# Proteins of human iPSC-derived lentoid bodies at differentiation day 25 (1 to 414 of 8703)

Blood mononuclear cells from a healthy person were reprogrammed into induced pluripotent stem cells, which were then differentiated in feeder-free culture by the "fried egg" method into lentoid bodies, small lens-like cell clusters used to model how the eye's lens develops. Whole lentoid bodies were collected on day 25 of differentiation, pooled, and profiled as a total cellular proteome after peptide fractionation.

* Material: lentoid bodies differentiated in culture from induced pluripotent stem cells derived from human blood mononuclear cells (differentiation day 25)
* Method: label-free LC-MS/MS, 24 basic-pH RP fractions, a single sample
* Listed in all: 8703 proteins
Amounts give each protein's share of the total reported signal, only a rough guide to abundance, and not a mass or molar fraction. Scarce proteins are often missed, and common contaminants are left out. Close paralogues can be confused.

* VIM Vimentin [P08670]  1.8%
* COL6A3 Collagen alpha-3(VI) chain [P12111]  1.6%
* FN1 Fibronectin [P02751]  1.6%
* ACTG1 Actin, cytoplasmic 2 [P63261]  1.6%
* MYH9 Myosin-9 [P35579]  1.2%
* FLNA Filamin-A [P21333]  1%
* TUBB4B Tubulin beta-4B chain [P68371]  0.73%
* GAPDH Glyceraldehyde-3-phosphate dehydrogenase [P04406]  0.64%
* TUBA1B Tubulin alpha-1B chain [P68363]  0.62%
* EEF1A1/EEF1A1P5 Elongation factor 1-alpha 1 [P68104]  0.56%
* SERPINH1 Serpin H1 [P50454]  0.54%
* TGFBI Transforming growth factor-beta-induced protein ig-h3 [Q15582]  0.53%
* H4C1 Histone H4 [P62805]  0.53%
* COL6A1 Collagen alpha-1(VI) chain [P12109]  0.53%
* ACTN1 Alpha-actinin-1 [P12814]  0.52%
* KRT8 Keratin, type II cytoskeletal 8 [P05787]  0.52%
* VCP Transitional endoplasmic reticulum ATPase [P55072]  0.5%
* PKM Pyruvate kinase PKM [P14618]  0.49%
* BGN Biglycan [P21810]  0.45%
* MYH10 Myosin-10 [P35580]  0.43%
* HSP90AB1 Heat shock protein HSP 90-beta [P08238]  0.42%
* COL6A2 Collagen alpha-2(VI) chain [P12110]  0.41%
* CLTC Clathrin heavy chain 1 [Q00610]  0.4%
* ACTA2 Actin, aortic smooth muscle [P62736]  0.4%
* VCAN Versican core protein [P13611]  0.4%
* EEF2 Elongation factor 2 [P13639]  0.38%
* SPTBN1 Spectrin beta chain, non-erythrocytic 1 [Q01082]  0.37%
* TLN1 Talin-1 [Q9Y490]  0.37%
* AHNAK Neuroblast differentiation-associated protein AHNAK [Q09666]  0.37%
* SPTAN1 Spectrin alpha chain, non-erythrocytic 1 [Q13813]  0.36%
* DYNC1H1 Cytoplasmic dynein 1 heavy chain 1 [Q14204]  0.36%
* COL14A1 Collagen alpha-1(XIV) chain [Q05707]  0.36%
* ANXA2/ANXA2P2 Annexin A2 [P07355]  0.33%
* KRT18 Keratin, type I cytoskeletal 18 [P05783]  0.33%
* TPI1 Triosephosphate isomerase [P60174]  0.33%
* H2BC14/H2BC15/H2BC9/… Histone H2B type 1-M [Q99879]  0.32%
* FLNB Filamin-B [O75369]  0.32%
* ANXA6 Annexin A6 [P08133]  0.32%
* HSPA8 Heat shock cognate 71 kDa protein [P11142]  0.32%
* ENO1 Alpha-enolase [P06733]  0.31%
* CKAP4 Cytoskeleton-associated protein 4 [Q07065]  0.31%
* HSP90B1 Endoplasmin [P14625]  0.31%
* PGK1 Phosphoglycerate kinase 1 [P00558]  0.31%
* VCL Vinculin [P18206]  0.31%
* PLEC Plectin [Q15149]  0.3%
* FBN1 Fibrillin-1 [P35555]  0.3%
* TPM2 Tropomyosin beta chain [P07951]  0.3%
* HSPA5 Endoplasmic reticulum chaperone BiP [P11021]  0.29%
* LUM Lumican [P51884]  0.29%
* TUBB Tubulin beta chain [P07437]  0.29%
* PDIA3 Protein disulfide-isomerase A3 [P30101]  0.29%
* HSPD1 60 kDa heat shock protein, mitochondrial [P10809]  0.29%
* CALR Calreticulin [P27797]  0.27%
* YWHAE 14-3-3 protein epsilon [P62258]  0.27%
* H2AC14/H2AC12/H2AJ/… Histone H2A type 1-J [Q99878]  0.27%
* EMILIN1 EMILIN-1 [Q9Y6C2]  0.26%
* P4HB Protein disulfide-isomerase [P07237]  0.26%
* COL1A2 Collagen alpha-2(I) chain [P08123]  0.25%
* FASN Fatty acid synthase [P49327]  0.24%
* CTSD Cathepsin D [P07339]  0.24%
* COL1A1 Collagen alpha-1(I) chain [P02452]  0.24%
* FSCN1 Fascin [Q16658]  0.23%
* LDHA L-lactate dehydrogenase A chain [P00338]  0.23%
* PRDX6 Peroxiredoxin-6 [P30041]  0.23%
* CFL1 Cofilin-1 [P23528]  0.23%
* ATP5F1B ATP synthase F(1) complex subunit beta, mitochondrial [P06576]  0.22%
* HNRNPA2B1 Heterogeneous nuclear ribonucleoproteins A2/B1 [P22626]  0.22%
* LGALS1 Galectin-1 [P09382]  0.22%
* PDIA6 Protein disulfide-isomerase A6 [Q15084]  0.22%
* GDI2 Rab GDP dissociation inhibitor beta [P50395]  0.22%
* HNRNPK Heterogeneous nuclear ribonucleoprotein K [P61978]  0.22%
* ATP5F1A ATP synthase F(1) complex subunit alpha, mitochondrial [P25705]  0.22%
* ALDOA Fructose-bisphosphate aldolase A [P04075]  0.21%
* HSPG2 Basement membrane-specific heparan sulfate proteoglycan core protein [P98160]  0.21%
* POSTN Periostin [Q15063]  0.21%
* PRKDC DNA-dependent protein kinase catalytic subunit [P78527]  0.2%
* KCTD12 BTB/POZ domain-containing protein KCTD12 [Q96CX2]  0.19%
* YWHAZ 14-3-3 protein zeta/delta [P63104]  0.19%
* TNC Tenascin [P24821]  0.19%
* LMNA Prelamin-A/C [P02545]  0.19%
* DPYSL2 Dihydropyrimidinase-related protein 2 [Q16555]  0.19%
* GSTP1 Glutathione S-transferase P [P09211]  0.19%
* PRDX1 Peroxiredoxin-1 [Q06830]  0.18%
* ACTN4 Alpha-actinin-4 [O43707]  0.18%
* TPM4 Tropomyosin alpha-4 chain [P67936]  0.18%
* NID2 Nidogen-2 [Q14112]  0.18%
* GANAB Neutral alpha-glucosidase AB [Q14697]  0.18%
* FBLN1 Fibulin-1 [P23142]  0.18%
* RPLP0/RPLP0P6 Large ribosomal subunit protein uL10 [P05388]  0.17%
* EIF4A1 Eukaryotic initiation factor 4A-I [P60842]  0.16%
* KRT19 Keratin, type I cytoskeletal 19 [P08727]  0.16%
* PFN1 Profilin-1 [P07737]  0.16%
* IQGAP1 Ras GTPase-activating-like protein IQGAP1 [P46940]  0.16%
* TAGLN2 Transgelin-2 [P37802]  0.15%
* UBA1 Ubiquitin-like modifier-activating enzyme 1 [P22314]  0.15%
* PDIA4 Protein disulfide-isomerase A4 [P13667]  0.15%
* RPLP2 Large ribosomal subunit protein P2 [P05387]  0.15%
* H1-2 Histone H1.2 [P16403]  0.15%
* LMNB1 Lamin-B1 [P20700]  0.15%
* ILF3 Interleukin enhancer-binding factor 3 [Q12906]  0.15%
* RPL4 Large ribosomal subunit protein uL4 [P36578]  0.15%
* HSP90AA1 Heat shock protein HSP 90-alpha [P07900]  0.15%
* PGAM1 Phosphoglycerate mutase 1 [P18669]  0.15%
* COL18A1 Collagen alpha-1(XVIII) chain [P39060]  0.15%
* TRIM28 Transcription intermediary factor 1-beta [Q13263]  0.15%
* MSN Moesin [P26038]  0.14%
* PHGDH D-3-phosphoglycerate dehydrogenase [O43175]  0.14%
* NME2/NME2P1 Nucleoside diphosphate kinase B [P22392]  0.14%
* FABP5 Fatty acid-binding protein 5 [Q01469]  0.14%
* CLIC1 Chloride intracellular channel protein 1 [O00299]  0.14%
* HNRNPR Heterogeneous nuclear ribonucleoprotein R [O43390]  0.14%
* HNRNPA1/HNRNPA1L2 Heterogeneous nuclear ribonucleoprotein A1 [P09651]  0.14%
* IGF2BP1 Insulin-like growth factor 2 mRNA-binding protein 1 [Q9NZI8]  0.14%
* LAMC1 Laminin subunit gamma-1 [P11047]  0.14%
* XRCC5 X-ray repair cross-complementing protein 5 [P13010]  0.14%
* GSN Gelsolin [P06396]  0.14%
* COPA Coatomer subunit alpha [P53621]  0.14%
* TPM3 Tropomyosin alpha-3 chain [P06753]  0.14%
* PPIA Peptidyl-prolyl cis-trans isomerase A [P62937]  0.14%
* H1-5 Histone H1.5 [P16401]  0.14%
* SEPTIN2 Septin-2 [Q15019]  0.13%
* DDX17 Probable ATP-dependent RNA helicase DDX17 [Q92841]  0.13%
* RAB1B Ras-related protein Rab-1B [Q9H0U4]  0.13%
* EEF1D Elongation factor 1-delta [P29692]  0.13%
* TPM1 Tropomyosin alpha-1 chain [P09493]  0.13%
* MIF Macrophage migration inhibitory factor [P14174]  0.13%
* RPS3 Small ribosomal subunit protein uS3 [P23396]  0.13%
* FKBP10 Peptidyl-prolyl cis-trans isomerase FKBP10 [Q96AY3]  0.13%
* RPSA Small ribosomal subunit protein uS2 [P08865]  0.13%
* PSAP Prosaposin [P07602]  0.13%
* COL4A2 Collagen alpha-2(IV) chain [P08572]  0.13%
* CAP1 Adenylyl cyclase-associated protein 1 [Q01518]  0.13%
* CKB Creatine kinase B-type [P12277]  0.13%
* LDHB L-lactate dehydrogenase B chain [P07195]  0.13%
* ANXA5 Annexin A5 [P08758]  0.13%
* KPNB1 Importin subunit beta-1 [Q14974]  0.13%
* RRBP1 Ribosome-binding protein 1 [Q9P2E9]  0.12%
* MYL12A/MYL12B Myosin regulatory light chain 12A [P19105]  0.12%
* HNRNPM Heterogeneous nuclear ribonucleoprotein M [P52272]  0.12%
* PRDX4 Peroxiredoxin-4 [Q13162]  0.12%
* FLNC Filamin-C [Q14315]  0.12%
* CCT2 T-complex protein 1 subunit beta [P78371]  0.12%
* RACK1 Small ribosomal subunit protein RACK1 [P63244]  0.12%
* PRDX2 Peroxiredoxin-2 [P32119]  0.12%
* CAND1 Cullin-associated NEDD8-dissociated protein 1 [Q86VP6]  0.12%
* DDX39B Spliceosome RNA helicase DDX39B [Q13838]  0.12%
* DHX9 ATP-dependent RNA helicase A [Q08211]  0.12%
* HMGB1 High mobility group protein B1 [P09429]  0.12%
* HAPLN1 Hyaluronan and proteoglycan link protein 1 [P10915]  0.12%
* HNRNPC Heterogeneous nuclear ribonucleoproteins C1/C2 [P07910]  0.12%
* XRCC6 X-ray repair cross-complementing protein 6 [P12956]  0.12%
* AHCY Adenosylhomocysteinase [P23526]  0.12%
* HNRNPU Heterogeneous nuclear ribonucleoprotein U [Q00839]  0.11%
* COPB1 Coatomer subunit beta [P53618]  0.11%
* RPL7A Large ribosomal subunit protein eL8 [P62424]  0.11%
* CCT8 T-complex protein 1 subunit theta [P50990]  0.11%
* RAN GTP-binding nuclear protein Ran [P62826]  0.11%
* HDLBP Vigilin [Q00341]  0.11%
* PRKCSH Glucosidase 2 subunit beta [P14314]  0.11%
* SND1 Staphylococcal nuclease domain-containing protein 1 [Q7KZF4]  0.11%
* TAGLN Transgelin [Q01995]  0.11%
* LAMB1 Laminin subunit beta-1 [P07942]  0.11%
* PCBP1 Poly(rC)-binding protein 1 [Q15365]  0.11%
* TMSB4X Thymosin beta-4 [P62328]  0.11%
* ILF2 Interleukin enhancer-binding factor 2 [Q12905]  0.11%
* RPS12 Small ribosomal subunit protein eS12 [P25398]  0.11%
* CALD1 Caldesmon [Q05682]  0.11%
* ANXA1 Annexin A1 [P04083]  0.11%
* LRRCC1 Leucine-rich repeat and coiled-coil domain-containing protein 1 [Q9C099]  0.11%
* RCN3 Reticulocalbin-3 [Q96D15]  0.11%
* HSPA4 Heat shock 70 kDa protein 4 [P34932]  0.11%
* CANX Calnexin [P27824]  0.1%
* THBS1 Thrombospondin-1 [P07996]  0.1%
* IDH2 Isocitrate dehydrogenase [NADP], mitochondrial [P48735]  0.1%
* ACLY ATP-citrate synthase [P53396]  0.1%
* MAP1B Microtubule-associated protein 1B [P46821]  0.1%
* SEPTIN9 Septin-9 [Q9UHD8]  0.1%
* FBLN2 Fibulin-2 [P98095]  0.1%
* DBN1 Drebrin [Q16643]  0.1%
* NCL Nucleolin [P19338]  0.1%
* MAP4 Microtubule-associated protein 4 [P27816]  0.1%
* MDH2 Malate dehydrogenase, mitochondrial [P40926]  0.099%
* PTBP1 Polypyrimidine tract-binding protein 1 [P26599]  0.099%
* DPYSL3 Dihydropyrimidinase-related protein 3 [Q14195]  0.099%
* RPS8 Small ribosomal subunit protein eS8 [P62241]  0.098%
* TKT Transketolase [P29401]  0.098%
* SEPTIN11 Septin-11 [Q9NVA2]  0.097%
* ACTR3 Actin-related protein 3 [P61158]  0.097%
* RPS27A/UBA52 Ubiquitin-ribosomal protein eS31 fusion protein [P62979]  0.096%
* HNRNPH1 Heterogeneous nuclear ribonucleoprotein H [P31943]  0.095%
* CCT5 T-complex protein 1 subunit epsilon [P48643]  0.095%
* MATR3 Matrin-3 [P43243]  0.095%
* YWHAQ 14-3-3 protein theta [P27348]  0.094%
* RPN1 Dolichyl-diphosphooligosaccharide--protein glycosyltransferase subunit 1 [P04843]  0.094%
* MACF1 Microtubule-actin cross-linking factor 1, isoforms 1/2/3/4/5 [Q9UPN3]  0.094%
* LRP1 Prolow-density lipoprotein receptor-related protein 1 [Q07954]  0.094%
* EEF1G Elongation factor 1-gamma [P26641]  0.094%
* COL15A1 Collagen alpha-1(XV) chain [P39059]  0.093%
* PPIB Peptidyl-prolyl cis-trans isomerase B [P23284]  0.092%
* TUBB2B Tubulin beta-2B chain [Q9BVA1]  0.092%
* MARCKS Myristoylated alanine-rich C-kinase substrate [P29966]  0.092%
* CCT3 T-complex protein 1 subunit gamma [P49368]  0.091%
* PEBP1 Phosphatidylethanolamine-binding protein 1 [P30086]  0.09%
* DCN Decorin [P07585]  0.09%
* GCN1 Stalled ribosome sensor GCN1 [Q92616]  0.09%
* NAP1L1 Nucleosome assembly protein 1-like 1 [P55209]  0.089%
* KHSRP Far upstream element-binding protein 2 [Q92945]  0.089%
* CTNNA1 Catenin alpha-1 [P35221]  0.088%
* PLOD1 Procollagen-lysine,2-oxoglutarate 5-dioxygenase 1 [Q02809]  0.087%
* WDR1 WD repeat-containing protein 1 [O75083]  0.086%
* COPG1 Coatomer subunit gamma-1 [Q9Y678]  0.086%
* SERPINB9 Serpin B9 [P50453]  0.084%
* RPL7 Large ribosomal subunit protein uL30 [P18124]  0.084%
* CCT4 T-complex protein 1 subunit delta [P50991]  0.084%
* CCT6A T-complex protein 1 subunit zeta [P40227]  0.084%
* PLS3 Plastin-3 [P13797]  0.083%
* HSPA9 Stress-70 protein, mitochondrial [P38646]  0.082%
* DDX1 ATP-dependent RNA helicase DDX1 [Q92499]  0.082%
* CTSB Cathepsin B [P07858]  0.081%
* PPP2R1A Serine/threonine-protein phosphatase 2A 65 kDa regulatory subunit A alpha isoform [P30153]  0.081%
* PRDX5 Peroxiredoxin-5, mitochondrial [P30044]  0.081%
* TCP1 T-complex protein 1 subunit alpha [P17987]  0.081%
* NUMA1 Nuclear mitotic apparatus protein 1 [Q14980]  0.08%
* TXNDC5 Thioredoxin domain-containing protein 5 [Q8NBS9]  0.08%
* DCTN1 Dynactin subunit 1 [Q14203]  0.08%
* CAPZA2 F-actin-capping protein subunit alpha-2 [P47755]  0.079%
* HSPB1 Heat shock protein beta-1 [P04792]  0.079%
* HNRNPL Heterogeneous nuclear ribonucleoprotein L [P14866]  0.079%
* RPS3A Small ribosomal subunit protein eS1 [P61247]  0.079%
* SEPTIN7 Septin-7 [Q16181]  0.079%
* SNRNP200 U5 small nuclear ribonucleoprotein 200 kDa helicase [O75643]  0.078%
* SEC31A Protein transport protein Sec31A [O94979]  0.078%
* RNH1 Ribonuclease inhibitor [P13489]  0.077%
* HSPA1B/HSPA1A Heat shock 70 kDa protein 1B [P0DMV9]  0.077%
* RPS19 Small ribosomal subunit protein eS19 [P39019]  0.077%
* PCBP2 Poly(rC)-binding protein 2 [Q15366]  0.076%
* UGDH UDP-glucose 6-dehydrogenase [O60701]  0.075%
* TUBB6 Tubulin beta-6 chain [Q9BUF5]  0.075%
* RCN1 Reticulocalbin-1 [Q15293]  0.075%
* TSPAN14 Tetraspanin-14 [Q8NG11]  0.075%
* CALM1 [P62158]  0.074%
* RPN2 Dolichyl-diphosphooligosaccharide--protein glycosyltransferase subunit 2 [P04844]  0.074%
* HNRNPD Heterogeneous nuclear ribonucleoprotein D0 [Q14103]  0.074%
* AP2B1 AP-2 complex subunit beta [P63010]  0.073%
* SARS1 Serine--tRNA ligase, cytoplasmic [P49591]  0.073%
* GPI Glucose-6-phosphate isomerase [P06744]  0.072%
* RPS13 Small ribosomal subunit protein uS15 [P62277]  0.072%
* ZYX Zyxin [Q15942]  0.072%
* APEX1 DNA repair nuclease/redox regulator APEX1 [P27695]  0.072%
* HNRNPA3 Heterogeneous nuclear ribonucleoprotein A3 [P51991]  0.071%
* RPL27 Large ribosomal subunit protein eL27 [P61353]  0.071%
* NES Nestin [P48681]  0.071%
* RPL12 Large ribosomal subunit protein uL11 [P30050]  0.071%
* RPL13 Large ribosomal subunit protein eL13 [P26373]  0.07%
* ANP32A Acidic leucine-rich nuclear phosphoprotein 32 family member A [P39687]  0.07%
* RPS9 Small ribosomal subunit protein uS4 [P46781]  0.07%
* HK1 Hexokinase-1 [P19367]  0.07%
* ALDH18A1 Delta-1-pyrroline-5-carboxylate synthase [P54886]  0.069%
* PARK7 Parkinson disease protein 7 [Q99497]  0.069%
* ADH5 Alcohol dehydrogenase class-3 [P11766]  0.068%
* DARS1 Aspartate--tRNA ligase, cytoplasmic [P14868]  0.068%
* LRRC59 Leucine-rich repeat-containing protein 59 [Q96AG4]  0.068%
* VARS1 Valine--tRNA ligase [P26640]  0.068%
* VAT1 Synaptic vesicle membrane protein VAT-1 homolog [Q99536]  0.068%
* CNDP2 Cytosolic non-specific dipeptidase [Q96KP4]  0.068%
* PRPF8 Pre-mRNA-processing-splicing factor 8 [Q6P2Q9]  0.068%
* CAPZB F-actin-capping protein subunit beta [P47756]  0.068%
* CYB5R3 NADH-cytochrome b5 reductase 3 [P00387]  0.067%
* PABPC1 Polyadenylate-binding protein 1 [P11940]  0.067%
* RTN4 Reticulon-4 [Q9NQC3]  0.067%
* PGD 6-phosphogluconate dehydrogenase, decarboxylating [P52209]  0.067%
* PTK7 Inactive tyrosine-protein kinase 7 [Q13308]  0.066%
* PSMD11 26S proteasome non-ATPase regulatory subunit 11 [O00231]  0.066%
* NPEPPS Puromycin-sensitive aminopeptidase [P55786]  0.066%
* SPARC SPARC [P09486]  0.066%
* VDAC1 Non-selective voltage-gated ion channel VDAC1 [P21796]  0.066%
* GNB1 Guanine nucleotide-binding protein G(I)/G(S)/G(T) subunit beta-1 [P62873]  0.065%
* PSMD2 26S proteasome non-ATPase regulatory subunit 2 [Q13200]  0.065%
* LAMA5 Laminin subunit alpha-5 [O15230]  0.065%
* MYL6 Myosin light polypeptide 6 [P60660]  0.065%
* PHB1 Prohibitin 1 [P35232]  0.064%
* LRPPRC Leucine-rich PPR motif-containing protein, mitochondrial [P42704]  0.064%
* MACROH2A1 Core histone macro-H2A.1 [O75367]  0.064%
* CSE1L Exportin-2 [P55060]  0.064%
* GSTO1 Glutathione S-transferase omega-1 [P78417]  0.064%
* AP2A1 AP-2 complex subunit alpha-1 [O95782]  0.063%
* PXDN Peroxidasin homolog [Q92626]  0.063%
* BASP1 Brain acid soluble protein 1 [P80723]  0.063%
* AGRN Agrin [O00468]  0.063%
* PDLIM1 PDZ and LIM domain protein 1 [O00151]  0.063%
* STIP1 Stress-induced-phosphoprotein 1 [P31948]  0.063%
* PFKP ATP-dependent 6-phosphofructokinase, platelet type [Q01813]  0.062%
* FLT1 Vascular endothelial growth factor receptor 1 [P17948]  0.062%
* GNAI2 Guanine nucleotide-binding protein G(i) subunit alpha-2 [P04899]  0.062%
* ST13/ST13P4/ST13P5 Hsc70-interacting protein [P50502]  0.062%
* AKR1A1 Aldo-keto reductase family 1 member A1 [P14550]  0.062%
* TPR Nucleoprotein TPR [P12270]  0.062%
* P4HA1 Prolyl 4-hydroxylase subunit alpha-1 [P13674]  0.062%
* PARP1 Poly [ADP-ribose] polymerase 1 [P09874]  0.061%
* SFPQ Splicing factor, proline- and glutamine-rich [P23246]  0.061%
* CALU Calumenin [O43852]  0.061%
* CAD Multifunctional protein CAD [P27708]  0.061%
* CLIC4 Chloride intracellular channel protein 4 [Q9Y696]  0.061%
* HADHA Trifunctional enzyme subunit alpha, mitochondrial [P40939]  0.061%
* IPO5 Importin-5 [O00410]  0.06%
* RHOA Transforming protein RhoA [P61586]  0.06%
* MDH1 Malate dehydrogenase, cytoplasmic [P40925]  0.06%
* ACO2 Aconitate hydratase, mitochondrial [Q99798]  0.06%
* IGF2R Cation-independent mannose-6-phosphate receptor [P11717]  0.06%
* RPL22 Large ribosomal subunit protein eL22 [P35268]  0.06%
* MRC2 C-type mannose receptor 2 [Q9UBG0]  0.059%
* SEC23A Protein transport protein Sec23A [Q15436]  0.059%
* PPP1CB Serine/threonine-protein phosphatase PP1-beta catalytic subunit [P62140]  0.059%
* PDLIM5 PDZ and LIM domain protein 5 [Q96HC4]  0.059%
* RPL3 Large ribosomal subunit protein uL3 [P39023]  0.059%
* PSMC2 26S proteasome regulatory subunit 7 [P35998]  0.058%
* GLB1 Beta-galactosidase [P16278]  0.058%
* RPL5 Large ribosomal subunit protein uL18 [P46777]  0.058%
* EIF3A Eukaryotic translation initiation factor 3 subunit A [Q14152]  0.058%
* SF3B2 Splicing factor 3B subunit 2 [Q13435]  0.058%
* ATIC Bifunctional purine biosynthesis protein ATIC [P31939]  0.058%
* SYNCRIP Heterogeneous nuclear ribonucleoprotein Q [O60506]  0.058%
* CAPN1 Calpain-1 catalytic subunit [P07384]  0.057%
* HNRNPUL2 Heterogeneous nuclear ribonucleoprotein U-like protein 2 [Q1KMD3]  0.057%
* EIF5A/EIF5AL1 Eukaryotic translation initiation factor 5A-1 [P63241]  0.057%
* EIF4G1 Eukaryotic translation initiation factor 4 gamma 1 [Q04637]  0.057%
* TUFM Elongation factor Tu, mitochondrial [P49411]  0.056%
* FERMT2 Fermitin family homolog 2 [Q96AC1]  0.056%
* ARPC4 Actin-related protein 2/3 complex subunit 4 [P59998]  0.056%
* COPB2 Coatomer subunit beta' [P35606]  0.056%
* DSP Desmoplakin [P15924]  0.056%
* TMPO Lamina-associated polypeptide 2, isoform alpha [P42166]  0.056%
* SF3B1 Splicing factor 3B subunit 1 [O75533]  0.056%
* RPL36 Large ribosomal subunit protein eL36 [Q9Y3U8]  0.056%
* ITGAV Integrin alpha-V [P06756]  0.056%
* RPS4X Small ribosomal subunit protein eS4, X isoform [P62701]  0.055%
* PLIN3 Perilipin-3 [O60664]  0.055%
* AEBP1 Adipocyte enhancer-binding protein 1 [Q8IUX7]  0.055%
* CTNNB1 Catenin beta-1 [P35222]  0.055%
* RPL18 Large ribosomal subunit protein eL18 [Q07020]  0.055%
* RPL21 Large ribosomal subunit protein eL21 [P46778]  0.055%
* IARS1 Isoleucine--tRNA ligase, cytoplasmic [P41252]  0.054%
* TMSB10 Thymosin beta-10 [P63313]  0.054%
* UCHL1 Ubiquitin carboxyl-terminal hydrolase isozyme L1 [P09936]  0.054%
* RPS14 Small ribosomal subunit protein uS11 [P62263]  0.054%
* ITGB1 Integrin beta-1 [P05556]  0.054%
* NPM1 Nucleophosmin [P06748]  0.053%
* IMPDH2 Inosine-5'-monophosphate dehydrogenase 2 [P12268]  0.053%
* KIF5B Kinesin-1 heavy chain [P33176]  0.053%
* PA2G4 Proliferation-associated protein 2G4 [Q9UQ80]  0.053%
* RARS1 Arginine--tRNA ligase, cytoplasmic [P54136]  0.052%
* FAM114A1 Protein NOXP20 [Q8IWE2]  0.052%
* ACTR1A Alpha-centractin [P61163]  0.052%
* RPL30 Large ribosomal subunit protein eL30 [P62888]  0.052%
* DDX3X ATP-dependent RNA helicase DDX3X [O00571]  0.052%
* RPS11 Small ribosomal subunit protein uS17 [P62280]  0.052%
* RAC1 Ras-related C3 botulinum toxin substrate 1 [P63000]  0.052%
* COPE Coatomer subunit epsilon [O14579]  0.052%
* GLO1 Lactoylglutathione lyase [Q04760]  0.052%
* SLC25A6 ADP/ATP translocase 3 [P12236]  0.052%
* RPL17 Large ribosomal subunit protein uL22 [P18621]  0.051%
* GOT2 Aspartate aminotransferase, mitochondrial [P00505]  0.051%
* CSTB Cystatin-B [P04080]  0.051%
* RBBP4 Histone-binding protein RBBP4 [Q09028]  0.051%
* LASP1 LIM and SH3 domain protein 1 [Q14847]  0.051%
* HNRNPDL Heterogeneous nuclear ribonucleoprotein D-like [O14979]  0.051%
* S100A13 Protein S100-A13 [Q99584]  0.05%
* HNRNPA0 Heterogeneous nuclear ribonucleoprotein A0 [Q13151]  0.05%
* HUWE1 E3 ubiquitin-protein ligase HUWE1 [Q7Z6Z7]  0.05%
* PGLS 6-phosphogluconolactonase [O95336]  0.05%
* AARS1 Alanine--tRNA ligase, cytoplasmic [P49588]  0.049%
* CCT7 T-complex protein 1 subunit eta [Q99832]  0.049%
* RPL10A Large ribosomal subunit protein uL1 [P62906]  0.048%
* SOD1 Superoxide dismutase [Cu-Zn] [P00441]  0.048%
* SF3B3 Splicing factor 3B subunit 3 [Q15393]  0.048%
* COLGALT1 Procollagen galactosyltransferase 1 [Q8NBJ5]  0.048%
* DDX5 Probable ATP-dependent RNA helicase DDX5 [P17844]  0.048%
* RUVBL2 RuvB-like 2 [Q9Y230]  0.048%
* RPS5 Small ribosomal subunit protein uS7 [P46782]  0.048%
* ACAT2 Acetyl-CoA acetyltransferase, cytosolic [Q9BWD1]  0.048%
* NASP Nuclear autoantigenic sperm protein [P49321]  0.048%
* VPS35 Vacuolar protein sorting-associated protein 35 [Q96QK1]  0.048%
* ARPC2 Actin-related protein 2/3 complex subunit 2 [O15144]  0.048%
* RPLP1 Large ribosomal subunit protein P1 [P05386]  0.048%
* CNN2 Calponin-2 [Q99439]  0.047%
* ACTR2 Actin-related protein 2 [P61160]  0.047%
* DDB1 DNA damage-binding protein 1 [Q16531]  0.047%
* MYO6 Unconventional myosin-VI [Q9UM54]  0.047%
* PDCD6IP Programmed cell death 6-interacting protein [Q8WUM4]  0.046%
* PYGB Glycogen phosphorylase, brain form [P11216]  0.046%
* OTUB1 Ubiquitin thioesterase OTUB1 [Q96FW1]  0.046%
* PSMC5 26S proteasome regulatory subunit 8 [P62195]  0.046%
* STMN1 Stathmin [P16949]  0.046%
* CCAR2 Cell cycle and apoptosis regulator protein 2 [Q8N163]  0.046%
* PSMA5 Proteasome subunit alpha type-5 [P28066]  0.046%
* RPL23A Large ribosomal subunit protein uL23 [P62750]  0.046%
* EPB41L2 Band 4.1-like protein 2 [O43491]  0.046%
* PSMD1 26S proteasome non-ATPase regulatory subunit 1 [Q99460]  0.046%
* DDX6 Probable ATP-dependent RNA helicase DDX6 [P26196]  0.046%
* HYOU1 Hypoxia up-regulated protein 1 [Q9Y4L1]  0.045%
* FUBP1 Far upstream element-binding protein 1 [Q96AE4]  0.045%
* GFPT1 Glutamine--fructose-6-phosphate aminotransferase [isomerizing] 1 [Q06210]  0.045%
* DDOST Dolichyl-diphosphooligosaccharide--protein glycosyltransferase 48 kDa subunit [P39656]  0.045%
* ARPC1B Actin-related protein 2/3 complex subunit 1B [O15143]  0.045%
* TUBA1A/TUBA3E Tubulin alpha-1A chain [Q71U36]  0.045%
* PSMB5 Proteasome subunit beta type-5 [P28074]  0.045%
* NONO Non-POU domain-containing octamer-binding protein [Q15233]  0.044%
* SEC24D Protein transport protein Sec24D [O94855]  0.044%
* EIF2S3/EIF2S3B Eukaryotic translation initiation factor 2 subunit 3 [P41091]  0.044%
* LMAN1 Protein ERGIC-53 [P49257]  0.044%
* MYOF Myoferlin [Q9NZM1]  0.044%
* PSMA1 Proteasome subunit alpha type-1 [P25786]  0.044%
* EIF4A3 Eukaryotic initiation factor 4A-III [P38919]  0.044%
* VDAC2 Non-selective voltage-gated ion channel VDAC2 [P45880]  0.044%

The most abundant proteins are cytoskeletal (vimentin, actin, myosin-9, filamin-A, tubulins) and extracellular-matrix components such as collagen VI chains, fibronectin, TGFBI, biglycan, versican and lumican, so the aggregates carry a substantial matrix-producing, mesenchymal-like component alongside lens-like cells. Vimentin, at the top, is also characteristic of lens epithelium and early fibre cells. Lens crystallins do not appear among the top-ranked proteins, which suggests these day-25 structures are far from the crystallin-packed state of a mature lens.